# Q8SCN2 (PHIKZ280), Pseudomonas phage phiKZ

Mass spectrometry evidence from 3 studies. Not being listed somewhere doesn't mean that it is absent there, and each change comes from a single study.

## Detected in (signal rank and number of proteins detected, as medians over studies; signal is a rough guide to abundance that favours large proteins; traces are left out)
cultured cells (Pseudomonas aeruginosa with Pseudomonas phage phiKZ); rank 650 of 3000 (2 studies, 270 to 1000)

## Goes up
Pseudomonas aeruginosa cells grown in culture | phiKZ infection (5 min) vs uninfected, without Juk | 19× (n=3)

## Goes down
Pseudomonas aeruginosa cells grown in culture | Juk-expressing vs Juk-lacking cells, both infected with phiKZ for 5 min | 5× (n=3)

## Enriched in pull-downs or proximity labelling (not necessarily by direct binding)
anti-FLAG pull-downs from Pseudomonas aeruginosa PAO1 cells infected with phage phiKZ for 15 min | virion-packaged gp93-FLAG pull-down vs mNeonGreen-FLAG pull-down | quantified only in gp93 virion (n=3)
anti-FLAG pull-downs from Pseudomonas aeruginosa PAO1 cells infected with phage phiKZ for 15 min | virion-packaged gp95-FLAG pull-down vs mNeonGreen-FLAG pull-down | quantified only in gp95 virion (n=3)